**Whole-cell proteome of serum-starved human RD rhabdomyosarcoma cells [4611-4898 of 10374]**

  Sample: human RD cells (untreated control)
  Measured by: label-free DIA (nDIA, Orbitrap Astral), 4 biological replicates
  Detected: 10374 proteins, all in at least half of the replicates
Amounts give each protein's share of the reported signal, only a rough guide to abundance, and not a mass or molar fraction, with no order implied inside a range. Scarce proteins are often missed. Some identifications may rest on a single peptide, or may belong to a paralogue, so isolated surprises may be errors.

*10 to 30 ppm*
  ACAD11 Acyl-CoA dehydrogenase family member 11 [Q709F0]
  ACSS1 Acetyl-coenzyme A synthetase 2-like, mitochondrial [Q9NUB1]
  ACSS3 Acyl-CoA synthetase short-chain family member 3, mitochondrial [Q9H6R3]
  ADGB Androglobin [Q8N7X0]
  AFAP1 Actin filament-associated protein 1 [Q8N556]
  AGO3 Protein argonaute-3 [Q9H9G7]
  AKT2 RAC-beta serine/threonine-protein kinase [P31751]
  ALDH3B1 Aldehyde dehydrogenase family 3 member B1 [P43353]
  AP1G2 AP-1 complex subunit gamma-like 2 [O75843]
  APPL2 DCC-interacting protein 13-beta [Q8NEU8]
  ARAF Serine/threonine-protein kinase A-Raf [P10398]
  ARFIP2 Arfaptin-2 [P53365]
  ARHGAP12 Rho GTPase-activating protein 12 [Q8IWW6]
  ARHGEF11 Rho guanine nucleotide exchange factor 11 [O15085]
  ARRB2 Beta-arrestin-2 [P32121]
  ASCC1 Activating signal cointegrator 1 complex subunit 1 [Q8N9N2]
  ATAD2B ATPase family AAA domain-containing protein 2B [Q9ULI0]
  ATE1 Arginyl-tRNA--protein transferase 1 [O95260]
  AURKA Aurora kinase A [O14965]
  AURKB Aurora kinase B [Q96GD4]
  AXL Tyrosine-protein kinase receptor UFO [P30530]
  BABAM1 BRISC and BRCA1-A complex member 1 [Q9NWV8]
  BACC1 BPTF-associated chromatin complex component 1 [Q8IXM2]
  BCAR3 Breast cancer anti-estrogen resistance protein 3 [O75815]
  BET1L BET1-like protein [Q9NYM9]
  BICD1 Protein bicaudal D homolog 1 [Q96G01]
  BLOC1S2 Biogenesis of lysosome-related organelles complex 1 subunit 2 [Q6QNY1]
  BOD1L1 Biorientation of chromosomes in cell division protein 1-like 1 [Q8NFC6]
  BUB1B Mitotic checkpoint serine/threonine-protein kinase BUB1 beta [O60566]
  C2CD5 C2 domain-containing protein 5 [Q86YS7]
  C9orf78 Splicing factor C9orf78 [Q9NZ63]
  CASKIN2 Caskin-2 [Q8WXE0]
  CASP2 Caspase-2 [P42575]
  CDCA5 Sororin [Q96FF9]
  CENPC Centromere protein C [Q03188]
  CEP43 Centrosomal protein 43 [O95684]
  CEP85 Centrosomal protein of 85 kDa [Q6P2H3]
  CEPT1 Choline/ethanolaminephosphotransferase 1 [Q9Y6K0]
  CHEK1 Serine/threonine-protein kinase Chk1 [O14757]
  CHTF8 Chromosome transmission fidelity protein 8 homolog [P0CG13]
  CKS1B Cyclin-dependent kinases regulatory subunit 1 [P61024]
  CLMN Calmin [Q96JQ2]
  CMC2 COX assembly mitochondrial protein 2 homolog [Q9NRP2]
  CNOT4 CCR4-NOT transcription complex subunit 4 [O95628]
  COG1 Conserved oligomeric Golgi complex subunit 1 [Q8WTW3]
  COG2 Conserved oligomeric Golgi complex subunit 2 [Q14746]
  COL15A1 Collagen alpha-1(XV) chain [P39059]
  COL4A3 Collagen alpha-3(IV) chain [Q01955]
  COL6A5 Collagen alpha-5(VI) chain [A8TX70]
  COQ8B Atypical kinase COQ8B, mitochondrial [Q96D53]
  CRABP1 Cellular retinoic acid-binding protein 1 [P29762]
  CRBN Protein cereblon [Q96SW2]
  CXADR Coxsackievirus and adenovirus receptor [P78310]
  CYBRD1 Plasma membrane ascorbate-dependent reductase CYBRD1 [Q53TN4]
  CYSTM1 Cysteine-rich and transmembrane domain-containing protein 1 [Q9H1C7]
  DAPK3 Death-associated protein kinase 3 [O43293]
  DDHD2 Triacylglycerol hydrolase DDHD2 [O94830]
  DERPC Decreased expression in renal and prostate cancer protein [P0CG12]
  DHX40 Probable ATP-dependent RNA helicase DHX40 [Q8IX18]
  DICER1 Endoribonuclease Dicer [Q9UPY3]
  DIP2A Disco-interacting protein 2 homolog A [Q14689]
  DNAJB14 DnaJ homolog subfamily B member 14 [Q8TBM8]
  DNAJC16 DnaJ homolog subfamily C member 16 [Q9Y2G8]
  DNAJC21 DnaJ homolog subfamily C member 21 [Q5F1R6]
  DNM1 Dynamin-1 [Q05193]
  DOK1 Docking protein 1 [Q99704]
  DUS2 tRNA-dihydrouridine(20) synthase [NAD(P)+]-like [Q9NX74]
  DUSP23 Dual specificity protein phosphatase 23 [Q9BVJ7]
  ECD Protein ecdysoneless homolog [O95905]
  EDRF1 Erythroid differentiation-related factor 1 [Q3B7T1]
  EFCAB3 EF-hand calcium-binding domain-containing protein 3 [Q8N7B9]
  EMSY BRCA2-interacting transcriptional repressor EMSY [Q7Z589]
  ENDOG Endonuclease G, mitochondrial [Q14249]
  EPHB4 Ephrin type-B receptor 4 [P54760]
  FAM133B Protein FAM133B [Q5BKY9]
  FAM32A Protein FAM32A [Q9Y421]
  FBXO30 F-box only protein 30 [Q8TB52]
  FCGRT IgG receptor FcRn large subunit p51 [P55899]
  FCHO2 F-BAR domain only protein 2 [Q0JRZ9]
  FGD4 FYVE, RhoGEF and PH domain-containing protein 4 [Q96M96]
  FNBP4 Formin-binding protein 4 [Q8N3X1]
  FTH1 Ferritin heavy chain [P02794]
  FUCA2 Plasma alpha-L-fucosidase [Q9BTY2]
  GABARAPL2 Gamma-aminobutyric acid receptor-associated protein-like 2 [P60520]
  GATC Glutamyl-tRNA(Gln) amidotransferase subunit C, mitochondrial [O43716]
  GCFC2 Intron Large complex component GCFC2 [P16383]
  GJA1 Gap junction alpha-1 protein [P17302]
  GNPAT Dihydroxyacetone phosphate acyltransferase [O15228]
  GON7 EKC/KEOPS complex subunit GON7 [Q9BXV9]
  GXYLT1 Glucoside xylosyltransferase 1 [Q4G148]
  GYPC Glycophorin-C [P04921]
  HAUS6 HAUS augmin-like complex subunit 6 [Q7Z4H7]
  HDAC3 Histone deacetylase 3 [O15379]
  HDHD3 Haloacid dehalogenase-like hydrolase domain-containing protein 3 [Q9BSH5]
  HECTD3 E3 ubiquitin-protein ligase HECTD3 [Q5T447]
  HELZ Probable helicase with zinc finger domain [P42694]
  HIRA Protein HIRA [P54198]
  IMPACT Protein IMPACT [Q9P2X3]
  INCENP Inner centromere protein [Q9NQS7]
  INIP SOSS complex subunit C [Q9NRY2]
  INTS12 Integrator complex subunit 12 [Q96CB8]
  INTS2 Integrator complex subunit 2 [Q9H0H0]
  INTS8 Integrator complex subunit 8 [Q75QN2]
  IRAK1 Interleukin-1 receptor-associated kinase 1 [P51617]
  ISCA2 Iron-sulfur cluster assembly 2 homolog, mitochondrial [Q86U28]
  ITGA1 Integrin alpha-1 [P56199]
  JMJD1C Probable JmjC domain-containing histone demethylation protein 2C [Q15652]
  KDM5C Lysine-specific demethylase 5C [P41229]
  KIAA1143 Uncharacterized protein KIAA1143 [Q96AT1]
  KIAA1217 Sickle tail protein homolog [Q5T5P2]
  KNOP1 Lysine-rich nucleolar protein 1 [Q1ED39]
  KRT13 Keratin, type I cytoskeletal 13 [P13646]
  KY Kyphoscoliosis peptidase [Q8NBH2]
  KYAT1 Kynurenine--oxoglutarate transaminase 1 [Q16773]
  LAMB2 Laminin subunit beta-2 [P55268]
  LEPROTL1 Leptin receptor overlapping transcript-like 1 [O95214]
  LRCH4 Leucine-rich repeat and calponin homology domain-containing protein 4 [O75427]
  MAGEA11 Melanoma-associated antigen 11 [P43364]
  MAGED1 Melanoma-associated antigen D1 [Q9Y5V3]
  MAPRE3 Microtubule-associated protein RP/EB family member 3 [Q9UPY8]
  MBLAC2 Acyl-coenzyme A thioesterase MBLAC2 [Q68D91]
  MCOLN3 Mucolipin-3 [Q8TDD5]
  MED11 Mediator of RNA polymerase II transcription subunit 11 [Q9P086]
  MED16 Mediator of RNA polymerase II transcription subunit 16 [Q9Y2X0]
  MED22 Mediator of RNA polymerase II transcription subunit 22 [Q15528]
  METTL26 Methyltransferase-like 26 [Q96S19]
  METTL2B tRNA N(3)-cytidine methyltransferase METTL2B [Q6P1Q9]
  MGRN1 E3 ubiquitin-protein ligase MGRN1 [O60291]
  MICAL3 [F-actin]-monooxygenase MICAL3 [Q7RTP6]
  MICU2 Calcium uptake protein 2, mitochondrial [Q8IYU8]
  MID1 E3 ubiquitin-protein ligase Midline-1 [O15344]
  MIER1 Mesoderm induction early response protein 1 [Q8N108]
  MIOS GATOR2 complex protein MIOS [Q9NXC5]
  MKLN1 Muskelin [Q9UL63]
  MLST8 Target of rapamycin complex subunit LST8 [Q9BVC4]
  MOB2 MOB kinase activator 2 [Q70IA6]
  MORC3 MORC family CW-type zinc finger protein 3 [Q14149]
  MPHOSPH8 M-phase phosphoprotein 8 [Q99549]
  MRFAP1 MORF4 family-associated protein 1 [Q9Y605]
  MRGBP MRG/MORF4L-binding protein [Q9NV56]
  MRPS14 Small ribosomal subunit protein uS14m [O60783]
  MTERF3 Transcription termination factor 3, mitochondrial [Q96E29]
  MTG2 Mitochondrial ribosome-associated GTPase 2 [Q9H4K7]
  MYCBP2 E3 ubiquitin-protein ligase MYCBP2 [O75592]
  MYH7 Myosin-7 [P12883]
  MYL4 Myosin light chain 4 [P12829]
  NDUFA1 NADH dehydrogenase [ubiquinone] 1 alpha subcomplex subunit 1 [O15239]
  NEDD4 E3 ubiquitin-protein ligase NEDD4 [P46934]
  NEFL Neurofilament light polypeptide [P07196]
  NFATC2IP NFATC2-interacting protein [Q8NCF5]
  NFIC Nuclear factor 1 C-type [P08651]
  NGLY1 Peptide-N(4)-(N-acetyl-beta-glucosaminyl)asparagine amidase [Q96IV0]
  NIBAN1 Protein Niban 1 [Q9BZQ8]
  NISCH Nischarin [Q9Y2I1]
  NOM1 Nucleolar MIF4G domain-containing protein 1 [Q5C9Z4]
  NPC1 NPC intracellular cholesterol transporter 1 [O15118]
  OTUD7B OTU domain-containing protein 7B [Q6GQQ9]
  OTULIN Ubiquitin thioesterase otulin [Q96BN8]
  OVCA2 Esterase OVCA2 [Q8WZ82]
  OXNAD1 Oxidoreductase NAD-binding domain-containing protein 1 [Q96HP4]
  OXSM 3-oxoacyl-[acyl-carrier-protein] synthase, mitochondrial [Q9NWU1]
  PAAT ATPase PAAT [Q9H8K7]
  PAG1 Phosphoprotein associated with glycosphingolipid-enriched microdomains 1 [Q9NWQ8]
  PAM Peptidyl-glycine alpha-amidating monooxygenase [P19021]
  PARP12 Protein mono-ADP-ribosyltransferase PARP12 [Q9H0J9]
  PDCD2 Programmed cell death protein 2 [Q16342]
  PEG10 Retrotransposon-derived protein PEG10 [Q86TG7]
  PEX5 Peroxisomal targeting signal 1 receptor [P50542]
  PHF3 PHD finger protein 3 [Q92576]
  PHKB Phosphorylase b kinase regulatory subunit beta [Q93100]
  PIK3CA Phosphatidylinositol 4,5-bisphosphate 3-kinase catalytic subunit alpha isoform [P42336]
  PIP4P1 Type 1 phosphatidylinositol 4,5-bisphosphate 4-phosphatase [Q86T03]
  PITPNM1 Membrane-associated phosphatidylinositol transfer protein 1 [O00562]
  PLA2G15 Lysosomal phospholipase A and acyltransferase [Q8NCC3]
  PLCG2 1-phosphatidylinositol 4,5-bisphosphate phosphodiesterase gamma-2 [P16885]
  PLEKHA5 Pleckstrin homology domain-containing family A member 5 [Q9HAU0]
  PMF1 Polyamine-modulated factor 1 [Q6P1K2]
  PMM1 Phosphomannomutase 1 [Q92871]
  PNMA5 Paraneoplastic antigen-like protein 5 [Q96PV4]
  POLB DNA polymerase beta [P06746]
  POMP Proteasome maturation protein [Q9Y244]
  PPIC Peptidyl-prolyl cis-trans isomerase C [P45877]
  PPP1R2 Protein phosphatase inhibitor 2 [P41236]
  PPP1R21 Protein phosphatase 1 regulatory subunit 21 [Q6ZMI0]
  PPP6R2 Serine/threonine-protein phosphatase 6 regulatory subunit 2 [O75170]
  PRTFDC1 Phosphoribosyltransferase domain-containing protein 1 [Q9NRG1]
  PTRH1 Peptidyl-tRNA hydrolase [Q86Y79]
  PUS7L Pseudouridylate synthase PUS7L [Q9H0K6]
  QPCTL Glutaminyl-peptide cyclotransferase-like protein [Q9NXS2]
  RABEP1 Rab GTPase-binding effector protein 1 [Q15276]
  RABEP2 Rab GTPase-binding effector protein 2 [Q9H5N1]
  RAMACL RNA guanine-N7 methyltransferase-activating subunit-like protein [A0A3B3IU46]
  RBBP6 E3 ubiquitin-protein ligase RBBP6 [Q7Z6E9]
  RBM6 RNA-binding protein 6 [P78332]
  RDH10 Retinol dehydrogenase 10 [Q8IZV5]
  RELCH RAB11-binding protein RELCH [Q9P260]
  RFK Riboflavin kinase [Q969G6]
  RINT1 RAD50-interacting protein 1 [Q6NUQ1]
  RIOK1 Serine/threonine-protein kinase RIO1 [Q9BRS2]
  RNASEH1 Ribonuclease H1 [O60930]
  RNF14 E3 ubiquitin-protein ligase RNF14 [Q9UBS8]
  RNF214 RING finger protein 214 [Q8ND24]
  RNGTT mRNA-capping enzyme [O60942]
  RSRC2 Arginine/serine-rich coiled-coil protein 2 [Q7L4I2]
  RTN2 Reticulon-2 [O75298]
  RXRA Retinoic acid receptor RXR-alpha [P19793]
  SBNO2 Protein strawberry notch homolog 2 [Q9Y2G9]
  SCAMP4 Secretory carrier-associated membrane protein 4 [Q969E2]
  SCML2 Sex comb on midleg-like protein 2 [Q9UQR0]
  SDC1 Syndecan-1 [P18827]
  SDSL Serine dehydratase-like [Q96GA7]
  SEC22A Vesicle-trafficking protein SEC22a [Q96IW7]
  SELENOM Selenoprotein M [Q8WWX9]
  SGSM2 Small G protein signaling modulator 2 [O43147]
  SHKBP1 SH3KBP1-binding protein 1 [Q8TBC3]
  SIPA1 Signal-induced proliferation-associated protein 1 [Q96FS4]
  SIPA1L3 Signal-induced proliferation-associated 1-like protein 3 [O60292]
  SIRT1 NAD-dependent protein deacetylase sirtuin-1 [Q96EB6]
  SKP2 S-phase kinase-associated protein 2 [Q13309]
  SLC11A2 Natural resistance-associated macrophage protein 2 [P49281]
  SLC12A4 Solute carrier family 12 member 4 [Q9UP95]
  SLC12A5 Solute carrier family 12 member 5 [Q9H2X9]
  SLC12A7 Solute carrier family 12 member 7 [Q9Y666]
  SLC35F6 Solute carrier family 35 member F6 [Q8N357]
  SLC44A1 Choline transporter-like protein 1 [Q8WWI5]
  SMAP2 Stromal membrane-associated protein 2 [Q8WU79]
  SPATS2 Spermatogenesis-associated serine-rich protein 2 [Q86XZ4]
  SPCS1 Signal peptidase complex subunit 1 [Q9Y6A9]
  SPECC1 Cytospin-B [Q5M775]
  SPECC1L Cytospin-A [Q69YQ0]
  SPNS1 Protein spinster homolog 1 [Q9H2V7]
  STBD1 Starch-binding domain-containing protein 1 [O95210]
  SUGP1 SURP and G-patch domain-containing protein 1 [Q8IWZ8]
  SVIP Small VCP/p97-interacting protein [Q8NHG7]
  TAF5 Transcription initiation factor TFIID subunit 5 [Q15542]
  TCEAL4 Transcription elongation factor A protein-like 4 [Q96EI5]
  TDRD7 Tudor domain-containing protein 7 [Q8NHU6]
  TEX2 Testis-expressed protein 2 [Q8IWB9]
  THG1L Probable tRNA(His) guanylyltransferase [Q9NWX6]
  TIMP1 Metalloproteinase inhibitor 1 [P01033]
  TMEM11 Transmembrane protein 11, mitochondrial [P17152]
  TMEM131 Transmembrane protein 131 [Q92545]
  TMEM160 Transmembrane protein 160 [Q9NX00]
  TMEM230 Transmembrane protein 230 [Q96A57]
  TMEM41B Transmembrane protein 41B [Q5BJD5]
  TNFRSF8 Tumor necrosis factor receptor superfamily member 8 [P28908]
  TNIP1 TNFAIP3-interacting protein 1 [Q15025]
  TPRG1L Tumor protein p63-regulated gene 1-like protein [Q5T0D9]
  TRIM2 Tripartite motif-containing protein 2 [Q9C040]
  TRMT11 tRNA (guanine(10)-N(2))-methyltransferase TRMT11 [Q7Z4G4]
  TTC17 Tetratricopeptide repeat protein 17 [Q96AE7]
  TTC19 Tetratricopeptide repeat protein 19, mitochondrial [Q6DKK2]
  TTC21B Tetratricopeptide repeat protein 21B [Q7Z4L5]
  TTC28 Tetratricopeptide repeat protein 28 [Q96AY4]
  TTC9 Tetratricopeptide repeat protein 9A [Q92623]
  TTL Tubulin--tyrosine ligase [Q8NG68]
  TTN Titin [Q8WZ42]
  TUBAL3 Tubulin alpha chain-like 3 [A6NHL2]
  TUT4 Terminal uridylyltransferase 4 [Q5TAX3]
  UACA Uveal autoantigen with coiled-coil domains and ankyrin repeats [Q9BZF9]
  UBAC1 Ubiquitin-associated domain-containing protein 1 [Q9BSL1]
  UBE2B Ubiquitin-conjugating enzyme E2 B [P63146]
  UBE2Q1 Ubiquitin-conjugating enzyme E2 Q1 [Q7Z7E8]
  UBL7 Ubiquitin-like protein 7 [Q96S82]
  UBTD2 Ubiquitin domain-containing protein 2 [Q8WUN7]
  UCKL1 Uridine-cytidine kinase-like 1 [Q9NWZ5]
  UEVLD Ubiquitin-conjugating enzyme E2 variant 3 [Q8IX04]
  USP13 Ubiquitin carboxyl-terminal hydrolase 13 [Q92995]
  VCAN Versican core protein [P13611]
  VPS13A Intermembrane lipid transfer protein VPS13A [Q96RL7]
  VPS37C Vacuolar protein sorting-associated protein 37C [A5D8V6]
  VPS39 Vam6/Vps39-like protein [Q96JC1]
  VPS41 Vacuolar protein sorting-associated protein 41 homolog [P49754]
  WDR44 WD repeat-containing protein 44 [Q5JSH3]
  WDR91 WD repeat-containing protein 91 [A4D1P6]
  WWTR1 WW domain-containing transcription regulator protein 1 [Q9GZV5]
  XPC DNA repair protein complementing XP-C cells [Q01831]
  YEATS2 YEATS domain-containing protein 2 [Q9ULM3]
  YIF1A Protein YIF1A [O95070]
  ZFPL1 Zinc finger protein-like 1 [O95159]
  ZFYVE19 Abscission/NoCut checkpoint regulator [Q96K21]
  ZMYM3 Zinc finger MYM-type protein 3 [Q14202]
  ZNF346 Zinc finger protein 346 [Q9UL40]
  ZNF428 Zinc finger protein 428 [Q96B54]
  ZNF592 Zinc finger protein 592 [Q92610]
  ZNF609 Zinc finger protein 609 [O15014]
  ZNFX1 NFX1-type zinc finger-containing protein 1 [Q9P2E3]
  ZYG11B Protein zyg-11 homolog B [Q9C0D3]